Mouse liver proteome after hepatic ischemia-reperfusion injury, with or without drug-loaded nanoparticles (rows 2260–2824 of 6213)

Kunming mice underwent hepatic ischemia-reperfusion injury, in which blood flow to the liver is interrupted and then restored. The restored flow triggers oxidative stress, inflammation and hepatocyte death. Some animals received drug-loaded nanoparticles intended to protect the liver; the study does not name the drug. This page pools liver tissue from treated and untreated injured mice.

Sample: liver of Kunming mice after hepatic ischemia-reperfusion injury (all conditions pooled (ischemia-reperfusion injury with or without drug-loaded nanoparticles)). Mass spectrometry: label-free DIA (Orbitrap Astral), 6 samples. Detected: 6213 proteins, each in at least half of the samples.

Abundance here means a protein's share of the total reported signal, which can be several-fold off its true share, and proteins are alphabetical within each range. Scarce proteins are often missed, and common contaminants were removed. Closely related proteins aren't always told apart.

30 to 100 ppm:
symbol,protein
Aarsd1,Alanyl-tRNA editing protein Aarsd1
Abca1,Phospholipid-transporting ATPase ABCA1
Abcb4,Phosphatidylcholine translocator ABCB4
Abcb6,ATP-binding cassette sub-family B member 6
Abcd2,ATP-binding cassette sub-family D member 2
Abcf2,ATP-binding cassette sub-family F member 2
Abcg2,Broad substrate specificity ATP-binding cassette transporter ABCG2
Abhd16a,Phosphatidylserine lipase ABHD16A
Abraxas2,BRISC complex subunit Abraxas 2
Acp5,Tartrate-resistant acid phosphatase type 5
Acsl3,Fatty acid CoA ligase Acsl3
Acsl4,Long-chain-fatty-acid--CoA ligase 4
Actl6a,Actin-like protein 6A
Actr1a,Alpha-centractin
Ada,Adenosine deaminase
Add1,Alpha-adducin
Adgrg4,Adhesion G-protein coupled receptor G4
Adprs,ADP-ribosylhydrolase ARH3
Afm,Afamin
Agmo,Alkylglycerol monooxygenase
Ago1,Protein argonaute-1
Ago2,Protein argonaute-2
Akt2,RAC-beta serine/threonine-protein kinase
Aldh18a1,Delta-1-pyrroline-5-carboxylate synthase
Alg9,"Alpha-1,2-mannosyltransferase ALG9"
Anxa3,Annexin A3
Aox1,Aldehyde oxidase 1
Ap3b1,AP-3 complex subunit beta-1
Ap3d1,AP-3 complex subunit delta-1
Ap3m1,AP-3 complex subunit mu-1
Apoa5,Apolipoprotein A-V
Apoc4,Apolipoprotein C-IV
Arfgef2,Brefeldin A-inhibited guanine nucleotide-exchange protein 2
Arg2,"Arginase-2, mitochondrial"
Arglu1,Arginine and glutamate-rich protein 1
Arih1,E3 ubiquitin-protein ligase ARIH1
Armh3,Armadillo-like helical domain-containing protein 3
Arpp19,cAMP-regulated phosphoprotein 19
Arsb,Arylsulfatase B
Atg7,Ubiquitin-like modifier-activating enzyme ATG7
Atp6v0a1,V-type proton ATPase 116 kDa subunit a 1
Atp6v1g1,V-type proton ATPase subunit G 1
Atxn2,Ataxin-2
Atxn2l,Ataxin-2-like protein
Babam1,BRISC and BRCA1-A complex member 1
Babam2,BRISC and BRCA1-A complex member 2
Bax,Apoptosis regulator BAX
Bccip,BRCA2 and CDKN1A-interacting protein
Bcs1l,Mitochondrial chaperone BCS1
Bdh2,Dehydrogenase/reductase SDR family member 6
Bola2,BolA-like protein 2
Bst2,Bone marrow stromal antigen 2
Bzw2,eIF5-mimic protein 1
C8b,Complement component C8 beta chain
C8g,Complement component C8 gamma chain
Capn1,Calpain-1 catalytic subunit
Casp8,Caspase-8
Cavin2,Caveolae-associated protein 2
Cd68,Macrosialin
Cd82,CD82 antigen
Cdk6,Cyclin-dependent kinase 6
Cds2,Phosphatidate cytidylyltransferase 2
Cgnl1,Cingulin-like protein 1
Chmp2a,Charged multivesicular body protein 2a
Chmp3,Charged multivesicular body protein 3
Chmp5,Charged multivesicular body protein 5
Chp1,Calcineurin B homologous protein 1
Chuk,Inhibitor of nuclear factor kappa-B kinase subunit alpha
Ckm,Creatine kinase M-type
Clcc1,Chloride channel CLIC-like protein 1
Clip1,CAP-Gly domain-containing linker protein 1
Clmn,Calmin
Cmc2,COX assembly mitochondrial protein 2 homolog
Cnp,"2',3'-cyclic-nucleotide 3'-phosphodiesterase"
Coa6,Cytochrome c oxidase assembly factor 6 homolog
Coa7,Cytochrome c oxidase assembly factor 7
Cobll1,Cordon-bleu protein-like 1
Commd10,COMM domain-containing protein 10
Commd2,COMM domain-containing protein 2
Commd4,COMM domain-containing protein 4
Commd5,COMM domain-containing protein 5
Commd8,COMM domain-containing protein 8
Cops5,COP9 signalosome complex subunit 5
Coq5,"2-methoxy-6-polyprenyl-1,4-benzoquinol methylase, mitochondrial"
Coro7,Coronin-7
Cox15,Heme A synthase COX15
Cpb2,Carboxypeptidase B2
Crat,Carnitine O-acetyltransferase
Crnkl1,Crooked neck-like protein 1
Csrp3,Cysteine and glycine-rich protein 3
Cstf3,Cleavage stimulation factor subunit 3
Ctsf,Cathepsin F
Cul3,Cullin-3
Cul4a,Cullin-4A
Cul5,Cullin-5
Cyfip1,Cytoplasmic FMR1-interacting protein 1
Cyp2c37,Cytochrome P450 2C37
Cyrib,CYFIP-related Rac1 interactor B
Dag1,Dystroglycan 1
Dap3,Small ribosomal subunit protein mS29
Dcaf8,DDB1- and CUL4-associated factor 8
Dcakd,Dephospho-CoA kinase domain-containing protein
Dctn2,Dynactin subunit 2
Ddah2,Putative hydrolase DDAH2
Ddx19a,ATP-dependent RNA helicase DDX19A
Ddx3y,ATP-dependent RNA helicase DDX3Y
Ddx46,Probable ATP-dependent RNA helicase DDX46
Ddx6,Probable ATP-dependent RNA helicase DDX6
Dek,Protein DEK
Dgat1,Diacylglycerol O-acyltransferase 1
Dhodh,"Dihydroorotate dehydrogenase (quinone), mitochondrial"
Dkc1,H/ACA ribonucleoprotein complex subunit DKC1
Dnajb12,DnaJ homolog subfamily B member 12
Dnajb2,DnaJ homolog subfamily B member 2
Dnajc19,Mitochondrial import inner membrane translocase subunit TIM14
Dnajc25,DnaJ homolog subfamily C member 25
Dnajc8,DnaJ homolog subfamily C member 8
Dpagt1,UDP-N-acetylglucosamine--dolichyl-phosphate N-acetylglucosaminephosphotransferase
Dph5,Diphthine methyl ester synthase
Dpm3,Dolichol-phosphate mannosyltransferase subunit 3
Dpp7,Dipeptidyl peptidase 2
Dpp9,Dipeptidyl peptidase 9
Drg1,Developmentally-regulated GTP-binding protein 1
Drg2,Developmentally-regulated GTP-binding protein 2
Dtnb,Dystrobrevin beta
Dusp23,Dual specificity protein phosphatase 23
Dusp3,Dual specificity protein phosphatase 3
Dync1li1,Cytoplasmic dynein 1 light intermediate chain 1
Dync1li2,Cytoplasmic dynein 1 light intermediate chain 2
Ecm1,Extracellular matrix protein 1
Ecsit,"Evolutionarily conserved signaling intermediate in Toll pathway, mitochondrial"
Eef1e1,Eukaryotic translation elongation factor 1 epsilon-1
Efr3a,Protein EFR3 homolog A
Eif2b2,Translation initiation factor eIF2B subunit beta
Eif2d,Eukaryotic translation initiation factor 2D
Elp3,Elongator complex protein 3
Eml4,Echinoderm microtubule-associated protein-like 4
Enpp1,Ectonucleotide pyrophosphatase/phosphodiesterase family member 1
Epb42,Protein 4.2
Eps15l1,Epidermal growth factor receptor substrate 15-like 1
Eps8l2,Epidermal growth factor receptor kinase substrate 8-like protein 2
Erlin1,Erlin-1
Ermp1,Endoplasmic reticulum metallopeptidase 1
Etnppl,Ethanolamine-phosphate phospho-lyase
Eva1a,Protein eva-1 homolog A
Exosc10,Exosome complex component 10
Exosc2,Exosome complex component RRP4
Ezr,Ezrin
Fam162a,Protein FAM162A
Fam210a,Protein FAM210A
Fam234a,Protein FAM234A
Fam98a,Protein FAM98A
Fbxo22,F-box only protein 22
Fermt3,Fermitin family homolog 3
Fhit,Bis(5'-adenosyl)-triphosphatase
Fhl1,Four and a half LIM domains protein 1
Fhod1,FH1/FH2 domain-containing protein 1
Flii,Protein flightless-1 homolog
Flot1,Flotillin-1
Flot2,Flotillin-2
Fmo2,Dimethylaniline monooxygenase [N-oxide-forming] 2
Fndc3b,Fibronectin type III domain-containing protein 3B
Frmd4a,FERM domain-containing protein 4A
Fuom,Fucose mutarotase
Fxn,"Frataxin, mitochondrial"
Fyco1,FYVE and coiled-coil domain-containing protein 1
G3bp2,Ras GTPase-activating protein-binding protein 2
G6pdx,Glucose-6-phosphate 1-dehydrogenase X
Gaa,Lysosomal alpha-glucosidase
Gapvd1,GTPase-activating protein and VPS9 domain-containing protein 1
Gba1,Lysosomal acid glucosylceramidase
Gbp3,Guanylate-binding protein 3
Gbp6,Guanylate-binding protein 6
Gcc1,GRIP and coiled-coil domain-containing protein 1
Gfm2,"Ribosome-releasing factor 2, mitochondrial"
Ggact,Gamma-glutamylaminecyclotransferase
Ggct,Gamma-glutamylcyclotransferase
Gimap4,GTPase IMAP family member 4
Gls,"Glutaminase kidney isoform, mitochondrial"
Gmppa,Mannose-1-phosphate guanylyltransferase regulatory subunit alpha
Gnb1,Guanine nucleotide-binding protein G(I)/G(S)/G(T) subunit beta-1
Gng5,Guanine nucleotide-binding protein G(I)/G(S)/G(O) subunit gamma-5
Gnpda1,Glucosamine-6-phosphate deaminase 1
Golim4,Golgi integral membrane protein 4
Golph3,Golgi phosphoprotein 3
Gopc,Golgi-associated PDZ and coiled-coil motif-containing protein
Gpc4,Glypican-4
Grb14,Growth factor receptor-bound protein 14
Gtf2i,General transcription factor II-I
Gyg1,Glycogenin-1
Hamp,Hepcidin
Hars2,"Histidine--tRNA ligase, mitochondrial"
Hbb-y,Hemoglobin subunit epsilon-Y2
Hbs1l,HBS1-like protein
Hcls1,Hematopoietic lineage cell-specific protein
Hdgfl2,Hepatoma-derived growth factor-related protein 2
Hectd3,E3 ubiquitin-protein ligase HECTD3
Helb,DNA helicase B
Helz2,3'-5' exoribonuclease HELZ2
Hexa,Beta-hexosaminidase subunit alpha
Hgs,Hepatocyte growth factor-regulated tyrosine kinase substrate
Hgsnat,Heparan-alpha-glucosaminide N-acetyltransferase
Hmgb3,High mobility group protein B3
Hnrnpdl,Heterogeneous nuclear ribonucleoprotein D-like
Hnrnpll,Heterogeneous nuclear ribonucleoprotein L-like
Hopx,Homeodomain-only protein
Hs1bp3,HCLS1-binding protein 3
Hsd17b7,3-keto-steroid reductase/17-beta-hydroxysteroid dehydrogenase 7
Hspa13,Heat shock 70 kDa protein 13
Hspa2,Heat shock-related 70 kDa protein 2
Hspa4l,Heat shock 70 kDa protein 4L
Htra2,"Serine protease HTRA2, mitochondrial"
Hypk,Huntingtin-interacting protein K
Icam1,Intercellular adhesion molecule 1
Idh3g,"Isocitrate dehydrogenase [NAD] subunit gamma 1, mitochondrial"
Ifi30,Gamma-interferon-inducible lysosomal thiol reductase
Il1rn,Interleukin-1 receptor antagonist protein
Ilf3,Interleukin enhancer-binding factor 3
Ilvbl,2-hydroxyacyl-CoA lyase 2
Inf2,Inverted formin-2
Ipo5,Importin-5
Ipo7,Importin-7
Iqgap1,Ras GTPase-activating-like protein IQGAP1
Irf3,Interferon regulatory factor 3
Iscu,Iron-sulfur cluster assembly enzyme ISCU
Itgb2,Integrin beta-2
Jagn1,Protein jagunal homolog 1
Jak1,Tyrosine-protein kinase JAK1
Kif1b,Kinesin-like protein KIF1B
Klc4,Kinesin light chain 4
Klhdc7a,Kelch domain-containing protein 7A
Klkb1,Plasma kallikrein
L3hypdh,Trans-L-3-hydroxyproline dehydratase
Lama4,Laminin subunit alpha-4
Lancl1,Glutathione S-transferase LANCL1
Larp1,La-related protein 1
Lars2,"Probable leucine--tRNA ligase, mitochondrial"
Letmd1,LETM1 domain-containing protein 1
Lgals3,Galectin-3
Lgals3bp,Galectin-3-binding protein
Lig3,DNA ligase 3
Lims2,LIM and senescent cell antigen-like-containing domain protein 2
Lpin1,Phosphatidate phosphatase LPIN1
Lrba,Lipopolysaccharide-responsive and beige-like anchor protein
Lrrc47,Leucine-rich repeat-containing protein 47
Lrrfip1,Leucine-rich repeat flightless-interacting protein 1
Lsm2,U6 snRNA-associated Sm-like protein LSm2
Lsm6,U6 snRNA-associated Sm-like protein LSm6
Lsm7,U6 snRNA-associated Sm-like protein LSm7
Luc7l3,Luc7-like protein 3
Macf1,"Microtubule-actin cross-linking factor 1, isoforms 1/2/3/4"
Maip1,"m-AAA protease-interacting protein 1, mitochondrial"
Man2c1,Alpha-mannosidase 2C1
Map1lc3b,Microtubule-associated protein 1 light chain 3 beta
Map2k3,Dual specificity mitogen-activated protein kinase kinase 3
Map2k4,Dual specificity mitogen-activated protein kinase kinase 4
Mapk14,Mitogen-activated protein kinase 14
Mapk3,Mitogen-activated protein kinase 3
Marchf5,E3 ubiquitin-protein ligase MARCHF5
Marcksl1,MARCKS-related protein
Mat2b,Methionine adenosyltransferase 2 subunit beta
Mbl1,Mannose-binding protein A
Meak7,MTOR-associated protein MEAK7
Mecp2,Methyl-CpG-binding protein 2
Megf10,Multiple epidermal growth factor-like domains protein 10
Mfn2,Mitofusin-2
Mgat2,"Alpha-1,6-mannosyl-glycoprotein 2-beta-N-acetylglucosaminyltransferase"
Mmaa,"Methylmalonic aciduria type A homolog, mitochondrial"
Mmab,Corrinoid adenosyltransferase MMAB
Mob1b/Mob1a,MOB kinase activator 1B
Mocs2,Molybdopterin synthase sulfur carrier subunit
Mpo,Myeloperoxidase
Mpp1,55 kDa erythrocyte membrane protein
Mrpl1,Large ribosomal subunit protein uL1m
Mrpl10,Large ribosomal subunit protein uL10m
Mrpl13,Large ribosomal subunit protein uL13m
Mrpl17,Large ribosomal subunit protein bL17m
Mrpl18,Large ribosomal subunit protein uL18m
Mrpl21,Large ribosomal subunit protein bL21m
Mrpl28,Large ribosomal subunit protein bL28m
Mrps10,Small ribosomal subunit protein uS10m
Mrps12,Small ribosomal subunit protein uS12m
Mrps15,Small ribosomal subunit protein uS15m
Mrps26,Small ribosomal subunit protein mS26
Mrps27,Small ribosomal subunit protein mS27
Mrps5,Small ribosomal subunit protein uS5m
Mrps6,Small ribosomal subunit protein bS6m
Mrps9,Small ribosomal subunit protein uS9m
Msr1,Macrophage scavenger receptor types I and II
Mtss1,Protein MTSS 1
Mtus1,Microtubule-associated tumor suppressor 1 homolog
Mtx2,Metaxin-2
Mvd,Diphosphomevalonate decarboxylase
Mvk,Mevalonate kinase
Myg1,MYG1 exonuclease
Myh10,Myosin-10
Myo6,Unconventional myosin-VI
Naa10,N-alpha-acetyltransferase 10
Naa38,"N-alpha-acetyltransferase 38, NatC auxiliary subunit"
Nae1,NEDD8-activating enzyme E1 regulatory subunit
Nagk,N-acetyl-D-glucosamine kinase
Nasp,Nuclear autoantigenic sperm protein
Nceh1,Neutral cholesterol ester hydrolase 1
Nck1,SH2/SH3 adapter protein Nck1
Nckap1,Nck-associated protein 1
Ncstn,Nicastrin
Ndrg1,Protein NDRG1
Necap1,Adaptin ear-binding coat-associated protein 1
Nedd4,E3 ubiquitin-protein ligase NEDD4
Nisch,Nischarin
Nmral1,NmrA-like family domain-containing protein 1
Nolc1,Nucleolar and coiled-body phosphoprotein 1
Nop2,28S rRNA (cytosine-C(5))-methyltransferase
Nostrin,Nostrin
Npepl1,Probable aminopeptidase NPEPL1
Nptn,Neuroplastin
Nsun2,RNA cytosine C(5)-methyltransferase NSUN2
Nt5c2,Cytosolic purine 5'-nucleotidase
Nt5c3a,Cytosolic 5'-nucleotidase 3A
Nt5c3b,7-methylguanosine phosphate-specific 5'-nucleotidase
Nt5e,5'-nucleotidase
Ntmt1,N-terminal Xaa-Pro-Lys N-methyltransferase 1
Nudt2,Bis(5'-nucleosyl)-tetraphosphatase [asymmetrical]
Nudt21,Cleavage and polyadenylation specificity factor subunit 5
Nudt4,Diphosphoinositol polyphosphate phosphohydrolase 2
Nup155,Nuclear pore complex protein Nup155
Nup210,Nuclear pore membrane glycoprotein 210
Nup98,Nuclear pore complex protein Nup98-Nup96
Oas3,2'-5'-oligoadenylate synthase 3
Ogt,UDP-N-acetylglucosamine--peptide N-acetylglucosaminyltransferase 110 kDa subunit
Os9,Protein OS-9
Ostf1,Osteoclast-stimulating factor 1
Otulin,Ubiquitin thioesterase otulin
P01723,Ig lambda-1 chain V region
P18528,Ig heavy chain V region 6.96
Pacsin3,Protein kinase C and casein kinase II substrate protein 3
Paip1,Polyadenylate-binding protein-interacting protein 1
Palld,Palladin
Palmd,Palmdelphin
Parp1,Poly [ADP-ribose] polymerase 1
Parp12,Protein mono-ADP-ribosyltransferase PARP12
Parp9,Protein mono-ADP-ribosyltransferase PARP9
Pcmt1,Protein-L-isoaspartate(D-aspartate) O-methyltransferase
Pcna,Proliferating cell nuclear antigen
Pdcd5,Programmed cell death protein 5
Pdk1,"[Pyruvate dehydrogenase (acetyl-transferring)] kinase isozyme 1, mitochondrial"
Pdxdc1,Pyridoxal-dependent decarboxylase domain-containing protein 1
Pelo,Protein pelota homolog
Pepd,Xaa-Pro dipeptidase
Pex11g,Peroxisomal membrane protein 11C
Pex14,Peroxisomal membrane protein PEX14
Pex19,Peroxisomal biogenesis factor 19
Pex26,Peroxisome assembly protein 26
Pex39,Peroxisomal biogenesis factor 39
Pex5,Peroxisomal targeting signal 1 receptor
Pfdn1,Prefoldin subunit 1
Phf5a,PHD finger-like domain-containing protein 5A
Phkb,Phosphorylase b kinase regulatory subunit beta
Phlda1,Pleckstrin homology-like domain family A member 1
Pigr,Polymeric immunoglobulin receptor
Pitpnc1,Cytoplasmic phosphatidylinositol transfer protein 1
Pkp2,Plakophilin-2
Pla2g12b,Group XIIB secretory phospholipase A2-like protein
Pla2g15,Lysosomal phospholipase A and acyltransferase
Pld4,5'-3' exonuclease PLD4
Plpp3,Phospholipid phosphatase 3
Pls1,Plastin-1
Pmvk,Phosphomevalonate kinase
Pnkp,Bifunctional polynucleotide phosphatase/kinase
Pnn,Pinin
Pnpla2,Patatin-like phospholipase domain-containing protein 2
Pnpla8,Calcium-independent phospholipase A2-gamma
Polr1a,DNA-directed RNA polymerase I subunit RPA1
Ppil4,Peptidyl-prolyl cis-trans isomerase-like 4
Ppm1k,Protein phosphatase Mn(2+)-dependent 1K
Ppox,Protoporphyrinogen oxidase
Ppp2r5a,Serine/threonine-protein phosphatase 2A 56 kDa regulatory subunit alpha isoform
Ppp2r5c,Serine/threonine-protein phosphatase 2A 56 kDa regulatory subunit gamma isoform
Ppp3ca,Protein phosphatase 3 catalytic subunit alpha
Ppp6r1,Serine/threonine-protein phosphatase 6 regulatory subunit 1
Prelp,Prolargin
Prkaa2,5'-AMP-activated protein kinase catalytic subunit alpha-2
Prkra,Interferon-inducible double-stranded RNA-dependent protein kinase activator A
Prmt1,Protein arginine N-methyltransferase 1
Prorsd1,Prolyl-tRNA synthetase associated domain-containing protein 1
Prps2,Ribose-phosphate pyrophosphokinase 2
Prpsap1,Phosphoribosyl pyrophosphate synthase-associated protein 1
Prrc2a,Protein PRRC2A
Prxl2b,Prostamide/prostaglandin F synthase
Psme3,Proteasome activator complex subunit 3
Psme4,Proteasome activator complex subunit 4
Psmg1,Proteasome assembly chaperone 1
Psmg3,Proteasome assembly chaperone 3
Ptgs1,Prostaglandin G/H synthase 1
Ptp4a2,Protein tyrosine phosphatase type IVA 2
Ptpmt1,Phosphatidylglycerophosphatase and protein-tyrosine phosphatase 1
Ptpn1,Tyrosine-protein phosphatase non-receptor type 1
Ptpn11,Tyrosine-protein phosphatase non-receptor type 11
Ptpn6,Tyrosine-protein phosphatase non-receptor type 6
Ptprf,Receptor-type tyrosine-protein phosphatase F
Purb,Transcriptional regulator protein Pur-beta
Pvalb,Parvalbumin alpha
Pxmp4,Peroxisomal membrane protein 4
Q8VE95,UPF0598 protein C8orf82 homolog
Q9CYS6,Uncharacterized protein C2orf72 homolog
Qpctl,Glutaminyl-peptide cyclotransferase-like protein
Qsox1,Sulfhydryl oxidase 1
Rab35,Ras-related protein Rab-35
Rad23a,UV excision repair protein RAD23 homolog A
Ranbp3,Ran-binding protein 3
Rbbp4,Histone-binding protein RBBP4
Rbm12,RNA-binding protein 12
Rbm3,RNA-binding protein 3
Rbm47,RNA-binding protein 47
Rbm8a,RNA-binding protein 8A
Rbms1,"RNA-binding motif, single-stranded-interacting protein 1"
Rbp4,Retinol-binding protein 4
Rbpms,RNA-binding protein with multiple splicing
Rbpms2,RNA-binding protein with multiple splicing 2
Rcc1,Regulator of chromosome condensation
Rcn1,Reticulocalbin-1
Reep5,Receptor expression-enhancing protein 5
Rela,Transcription factor p65
Rhbdf2,Inactive rhomboid protein 2
Rheb,GTP-binding protein Rheb
Rhog,Rho-related GTP-binding protein RhoG
Rhot2,Mitochondrial Rho GTPase 2
Rnase4,Ribonuclease 4
Rnf114,E3 ubiquitin-protein ligase RNF114
Rnf40,E3 ubiquitin-protein ligase BRE1B
Rprd1b,Regulation of nuclear pre-mRNA domain-containing protein 1B
Rps19bp1,Active regulator of SIRT1
Rps6ka1,Ribosomal protein S6 kinase alpha-1
Rraga,Ras-related GTP-binding protein A
Rufy1,RUN and FYVE domain-containing protein 1
Rwdd1,RWD domain-containing protein 1
S100a16,Protein S100-A16
S100a9,Protein S100-A9
Sars2,"Serine--tRNA ligase, mitochondrial"
Sart3,"Spliceosome associated factor 3, U4/U6 recycling protein"
Scamp3,Secretory carrier-associated membrane protein 3
Scyl2,SCY1-like protein 2
Sdsl,Serine dehydratase-like
Sec16a,Protein transport protein Sec16A
Septin4,Septin-4
Serpina3m,Serine protease inhibitor A3M
Serpinh1,Serpin H1
Sh3glb2,Endophilin-B2
Sigirr,Single Ig IL-1-related receptor
Sirt5,"NAD-dependent protein deacylase sirtuin-5, mitochondrial"
Slc16a7,Monocarboxylate transporter 2
Slc25a16,Solute carrier family 25 member 16
Slc25a25,Mitochondrial adenyl nucleotide antiporter SLC25A25
Slc30a7,Zinc transporter 7
Slc35a1,CMP-sialic acid transporter
Slc35e1,Solute carrier family 35 member E1
Slc3a2,Amino acid transporter heavy chain SLC3A2
Slc44a1,Choline transporter-like protein 1
Slc67a1,Solute carrier family 22 member 18
Slc7a2,Cationic amino acid transporter 2
Slco1a4,Solute carrier organic anion transporter family member 1A4
Slco1a6,Solute carrier organic anion transporter family member 1A6
Slirp,"SRA stem-loop-interacting RNA-binding protein, mitochondrial"
Slk,STE20-like serine/threonine-protein kinase
Sltm,SAFB-like transcription modulator
Smap2,Stromal membrane-associated protein 2
Smu1,WD40 repeat-containing protein SMU1
Snap23,Synaptosomal-associated protein 23
Snap29,Synaptosomal-associated protein 29
Snca,Alpha-synuclein
Snf8,Vacuolar-sorting protein SNF8
Snrnp200,U5 small nuclear ribonucleoprotein 200 kDa helicase
Snrnp40,U5 small nuclear ribonucleoprotein 40 kDa protein
Snrpb2,U2 small nuclear ribonucleoprotein B''
Sntb2,Beta-2-syntrophin
Snx7,Sorting nexin-7
Son,Protein SON
Sorbs1,Sorbin and SH3 domain-containing protein 1
Sorbs3,Vinexin
Spag9,C-Jun-amino-terminal kinase-interacting protein 4
Spg7,Mitochondrial inner membrane m-AAA protease component paraplegin
Sqle,Squalene monooxygenase
Srrt,Serrate RNA effector molecule homolog
Srsf10,Serine/arginine-rich splicing factor 10
Srsf4,Serine/arginine-rich splicing factor 4
Srsf5,Serine/arginine-rich splicing factor 5
Stat2,Signal transducer and activator of transcription 2
Stat5b,Signal transducer and activator of transcription 5B
Stim1,Stromal interaction molecule 1
Stx12,Syntaxin-12
Stx4,Syntaxin-4
Stx7,Syntaxin-7
Stxbp3,Syntaxin-binding protein 3
Sult1c2,Sulfotransferase 1C2
Sumo1,Small ubiquitin-related modifier 1
Supt16h,FACT complex subunit SPT16
Surf1,Surfeit locus protein 1
Syngr2,Synaptogyrin-2
Syvn1,E3 ubiquitin-protein ligase synoviolin
Tars2,"Threonine--tRNA ligase, mitochondrial"
Tgtp2/Tgtp1,T-cell-specific guanine nucleotide triphosphate-binding protein 2
Thoc2,THO complex subunit 2
Thumpd1,THUMP domain-containing protein 1
Timm17b,Mitochondrial import inner membrane translocase subunit Tim17-B
Timm21,Mitochondrial import inner membrane translocase subunit Tim21
Tjp2,Tight junction protein 2
Tmem43,Transmembrane protein 43
Tmem82,Transmembrane protein 82
Tmlhe,"Trimethyllysine dioxygenase, mitochondrial"
Tmod3,Tropomodulin-3
Tmx3,Protein disulfide-isomerase TMX3
Tnpo1,Transportin-1
Tnpo3,Transportin-3
Tns1,Tensin-1
Tns2,Tensin-2
Tomm22,Mitochondrial import receptor subunit TOM22 homolog
Tpk1,Thiamine pyrophosphokinase 1
Trappc2l,Trafficking protein particle complex subunit 2-like protein
Trim25,E3 ubiquitin/ISG15 ligase TRIM25
Trnt1,"CCA tRNA nucleotidyltransferase 1, mitochondrial"
Tspan4,Tetraspanin-4
Tstd3,Thiosulfate sulfurtransferase/rhodanese-like domain-containing protein 3
Ttc39c,Tetratricopeptide repeat protein 39C
Txndc15,Thioredoxin domain-containing protein 15
Tymp,Thymidine phosphorylase
Uba7,Ubiquitin-like modifier-activating enzyme 7
Ube2l6,Ubiquitin/ISG15-conjugating enzyme E2 L6
Ube2z,Ubiquitin-conjugating enzyme E2 Z
Ubfd1,Ubiquitin domain-containing protein UBFD1
Ubl4a,Ubiquitin-like protein 4A
Ubr4,E3 ubiquitin-protein ligase UBR4
Ubtf,Nucleolar transcription factor 1
Ufsp2,Ufm1-specific protease 2
Ugt3a1,UDP-glucuronosyltransferase 3A1
Uqcc3,Ubiquinol-cytochrome-c reductase complex assembly factor 3
Uros,Uroporphyrinogen-III synthase
Usp47,Ubiquitin carboxyl-terminal hydrolase 47
Usp7,Ubiquitin carboxyl-terminal hydrolase 7
Vamp7,Vesicle-associated membrane protein 7
Vamp8,Vesicle-associated membrane protein 8
Vars2,"Valine--tRNA ligase, mitochondrial"
Vbp1,Prefoldin subunit 3
Vcpip1,Deubiquitinating protein VCPIP1
Vkorc1l1,Vitamin K epoxide reductase complex subunit 1-like protein 1
Vmp1,Vacuole membrane protein 1
Vps11,Vacuolar protein sorting-associated protein 11 homolog
Vps13c,Intermembrane lipid transfer protein VPS13C
Vps25,Vacuolar protein-sorting-associated protein 25
Vps28,Vacuolar protein sorting-associated protein 28 homolog
Vps35l,VPS35 endosomal protein-sorting factor-like
Vps36,Vacuolar protein-sorting-associated protein 36
Wasl,Actin nucleation-promoting factor WASL
Wdr45b,WD repeat domain phosphoinositide-interacting protein 3
Wsb2,WD repeat and SOCS box-containing protein 2
Xrcc5,X-ray repair cross-complementing protein 5
Xrn2,5'-3' exoribonuclease 2
Xxylt1,Xyloside xylosyltransferase 1
Yap1,Transcriptional coactivator YAP1
Yars2,"Tyrosine--tRNA ligase, mitochondrial"
Yme1l1,ATP-dependent zinc metalloprotease YME1L1
Zc3h15,Zinc finger CCCH domain-containing protein 15
Zc3hav1,Zinc finger CCCH-type antiviral protein 1
Znf207,BUB3-interacting and GLEBS motif-containing protein ZNF207
Zw10,Centromere/kinetochore protein zw10 homolog
Zyx,Zyxin